== Kynurenine-oxoglutarate transaminase 1 (nic-4) in Neurospora crassa [Q1K523] ==

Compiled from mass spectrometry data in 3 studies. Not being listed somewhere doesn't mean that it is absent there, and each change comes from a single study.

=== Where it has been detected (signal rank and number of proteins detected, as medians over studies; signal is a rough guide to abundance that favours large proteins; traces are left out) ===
  mycelium [#880 of 3600 (1 study)]
  cultured cells [#1000 of 3200 (2 studies, 900 to 1100)]
  conidia [#1200 of 3600 (1 study)]